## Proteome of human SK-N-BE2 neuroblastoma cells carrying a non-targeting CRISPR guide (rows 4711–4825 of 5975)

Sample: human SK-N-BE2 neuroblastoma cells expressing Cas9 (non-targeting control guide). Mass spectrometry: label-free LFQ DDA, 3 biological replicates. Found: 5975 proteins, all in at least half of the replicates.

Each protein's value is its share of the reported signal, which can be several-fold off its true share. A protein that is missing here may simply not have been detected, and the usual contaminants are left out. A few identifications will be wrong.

LRCH3 (DISP complex protein LRCH3): 7.8 ppm; WDR54 (WD repeat-containing protein 54): 7.8 ppm; SHCBP1 (SHC SH2 domain-binding protein 1): 7.8 ppm; ZMYM1 (Zinc finger MYM-type protein 1): 7.8 ppm; RMND5A (E3 ubiquitin-protein transferase RMND5A): 7.8 ppm; RNF13 (E3 ubiquitin-protein ligase RNF13): 7.8 ppm; FAM32A (Protein FAM32A): 7.8 ppm; RB1CC1 (RB1-inducible coiled-coil protein 1): 7.8 ppm; IFT172 (Intraflagellar transport protein 172 homolog): 7.7 ppm; MRPL34 (Large ribosomal subunit protein bL34m): 7.7 ppm; TIMM10B (Mitochondrial import inner membrane translocase subunit Tim10 B): 7.7 ppm; CASKIN2 (Caskin-2): 7.7 ppm; TTC9C (Tetratricopeptide repeat protein 9C): 7.7 ppm; LRRC42 (Leucine-rich repeat-containing protein 42): 7.7 ppm; RNF181 (E3 ubiquitin-protein ligase RNF181): 7.7 ppm; ARHGAP12 (Rho GTPase-activating protein 12): 7.7 ppm; FBLN1 (Fibulin-1): 7.7 ppm; SPG7 (Mitochondrial inner membrane m-AAA protease component paraplegin): 7.7 ppm; KDM4A (Lysine-specific demethylase 4A): 7.7 ppm; PTEN (Phosphatidylinositol 3,4,5-trisphosphate 3-phosphatase and dual-specificity protein phosphatase PTEN): 7.7 ppm; ATAT1 (Alpha-tubulin N-acetyltransferase 1): 7.6 ppm; RABGEF1 (Rab5 GDP/GTP exchange factor): 7.6 ppm; SCAMP4 (Secretory carrier-associated membrane protein 4): 7.6 ppm.
FHIP2A (FHF complex subunit HOOK interacting protein 2A): 7.6 ppm; SIPA1L1 (Signal-induced proliferation-associated 1-like protein 1): 7.6 ppm; PIAS2 (E3 SUMO-protein ligase PIAS2): 7.6 ppm; MTFR1L (Mitochondrial fission regulator 1-like): 7.6 ppm; IKBKB (Inhibitor of nuclear factor kappa-B kinase subunit beta): 7.6 ppm; LYRM2 (LYR motif-containing protein 2): 7.6 ppm; RBMS3 (RNA-binding motif, single-stranded-interacting protein 3): 7.6 ppm; NAA30 (N-alpha-acetyltransferase 30): 7.6 ppm; FBLIM1 (Filamin-binding LIM protein 1): 7.6 ppm; ZNF706 (Zinc finger protein 706): 7.6 ppm, detected in 2 of 3; CXXC5 (CXXC-type zinc finger protein 5): 7.6 ppm; ARHGEF18 (Rho guanine nucleotide exchange factor 18): 7.6 ppm; NOVA2 (RNA-binding protein Nova-2): 7.6 ppm; CERS6 (Ceramide synthase 6): 7.6 ppm; INPP5F (Phosphatidylinositide phosphatase SAC2): 7.6 ppm; MED8 (Mediator of RNA polymerase II transcription subunit 8): 7.6 ppm; ARMC10 (Armadillo repeat-containing protein 10): 7.6 ppm; ERCC4 (DNA repair endonuclease XPF): 7.6 ppm; DOCK5 (Dedicator of cytokinesis protein 5): 7.5 ppm; SETMAR (Histone-lysine N-methyltransferase SETMAR): 7.5 ppm; PTGR3 (Prostaglandin reductase 3): 7.5 ppm; NSMAF (Protein FAN): 7.5 ppm; GON4L (GON-4-like protein): 7.5 ppm.
PDZD8 (PDZ domain-containing protein 8): 7.5 ppm; KDM3A (Lysine-specific demethylase 3A): 7.5 ppm; USE1 (Vesicle transport protein USE1): 7.5 ppm; CLASRP (CLK4-associating serine/arginine rich protein): 7.5 ppm; CCNDBP1 (Cyclin-D1-binding protein 1): 7.5 ppm, detected in 2 of 3; KIAA1143 (Uncharacterized protein KIAA1143): 7.4 ppm; RTL5 (Retrotransposon Gag-like protein 5): 7.4 ppm; SRA1 (Steroid receptor RNA activator 1): 7.4 ppm; SH3PXD2A (SH3 and PX domain-containing protein 2A): 7.4 ppm; MIER1 (Mesoderm induction early response protein 1): 7.4 ppm; TIMM17A (Mitochondrial import inner membrane translocase subunit Tim17-A): 7.4 ppm; ECT2 (Protein ECT2): 7.4 ppm; NAA16 (N-alpha-acetyltransferase 16, NatA auxiliary subunit): 7.4 ppm; MTHFS (5-formyltetrahydrofolate cyclo-ligase): 7.4 ppm; RREB1 (Ras-responsive element-binding protein 1): 7.4 ppm; CD320 (CD320 antigen): 7.4 ppm; PSMC3IP (Homologous-pairing protein 2 homolog): 7.4 ppm; BORCS7 (BLOC-1-related complex subunit 7): 7.4 ppm; ANAPC16 (Anaphase-promoting complex subunit 16): 7.4 ppm; TAF9 (Transcription initiation factor TFIID subunit 9): 7.4 ppm; HIF1AN (Hypoxia-inducible factor 1-alpha inhibitor): 7.4 ppm; RAD17 (Cell cycle checkpoint protein RAD17): 7.3 ppm; APOBEC3C (DNA dC->dU-editing enzyme APOBEC-3C): 7.3 ppm.
TMEM131 (Transmembrane protein 131): 7.3 ppm; PDCL (Phosducin-like protein): 7.3 ppm; PDZRN3 (E3 ubiquitin-protein ligase PDZRN3): 7.3 ppm; POMP (Proteasome maturation protein): 7.3 ppm; ARHGAP21 (Rho GTPase-activating protein 21): 7.3 ppm; GRAMD1A (Protein Aster-A): 7.3 ppm; PACC1 (Proton-activated chloride channel): 7.3 ppm; GLTP (Glycolipid transfer protein): 7.3 ppm; RPP25L (Ribonuclease P protein subunit p25-like protein): 7.3 ppm; ANKS1A (Ankyrin repeat and SAM domain-containing protein 1A): 7.3 ppm; TENM4 (Teneurin-4): 7.3 ppm; PHC1 (Polyhomeotic-like protein 1): 7.3 ppm; EPB41L5 (Band 4.1-like protein 5): 7.3 ppm; TAMM41 (Phosphatidate cytidylyltransferase, mitochondrial): 7.3 ppm; MND1 (Meiotic nuclear division protein 1 homolog): 7.3 ppm; USP34 (Ubiquitin carboxyl-terminal hydrolase 34): 7.3 ppm; TIMM17B (Mitochondrial import inner membrane translocase subunit Tim17-B): 7.2 ppm; DHX35 (Probable ATP-dependent RNA helicase DHX35): 7.2 ppm; ENO3 (Beta-enolase): 7.2 ppm; MBOAT7 (Membrane-bound acylglycerophosphatidylinositol O-acyltransferase MBOAT7): 7.2 ppm; ABCA3 (Phospholipid-transporting ATPase ABCA3): 7.2 ppm; HMG20B (SWI/SNF-related matrix-associated actin-dependent regulator of chromatin subfamily E member 1-related): 7.2 ppm; VTI1A (Vesicle transport through interaction with t-SNAREs homolog 1A): 7.2 ppm.
MED28 (Mediator of RNA polymerase II transcription subunit 28): 7.2 ppm; HINT3 (Adenosine 5'-monophosphoramidase HINT3): 7.2 ppm; TMEM192 (Transmembrane protein 192): 7.2 ppm; SCO2 (Protein SCO2 homolog, mitochondrial): 7.2 ppm; RP2 (Protein XRP2): 7.2 ppm; COMMD10 (COMM domain-containing protein 10): 7.2 ppm; ZBTB33 (Transcriptional regulator Kaiso): 7.2 ppm; CAPN7 (Calpain-7): 7.1 ppm; TNRC6B (Trinucleotide repeat-containing gene 6B protein): 7.1 ppm; F8A1 (40-kDa huntingtin-associated protein): 7.1 ppm; C1orf122 (Uncharacterized protein C1orf122): 7.1 ppm; BRCA1 (Breast cancer type 1 susceptibility protein): 7.1 ppm; SGSH (N-sulphoglucosamine sulphohydrolase): 7.1 ppm; POLE2 (DNA polymerase epsilon subunit 2): 7.1 ppm; TADA2B (Transcriptional adapter 2-beta): 7.1 ppm; RASA1 (Ras GTPase-activating protein 1): 7.1 ppm; AP3M2 (AP-3 complex subunit mu-2): 7.1 ppm; RPP25 (Ribonuclease P protein subunit p25): 7.1 ppm; MRPS18C (Small ribosomal subunit protein bS18m): 7.1 ppm; GALE (UDP-glucose 4-epimerase): 7.1 ppm; CBX4 (E3 SUMO-protein ligase CBX4): 7.1 ppm; MTARC1 (Mitochondrial amidoxime-reducing component 1): 7.1 ppm; GPAT4 (Glycerol-3-phosphate acyltransferase 4): 7.1 ppm.